## Spmip4, Sperm-associated microtubule inner protein 4, Mus musculus

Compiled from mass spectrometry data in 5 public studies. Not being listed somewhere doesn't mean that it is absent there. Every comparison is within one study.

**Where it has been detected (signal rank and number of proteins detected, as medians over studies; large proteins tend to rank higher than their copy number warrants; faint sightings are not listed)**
- sperm | rank 900 of 4600 (2 studies, 340 to 1500)
- testis | rank 3000 of 5900 (3 studies, 2500 to 3200)

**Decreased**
- testes of adult mice; Mov10l1 conditional knockout vs littermate control: 9.4× (n=5)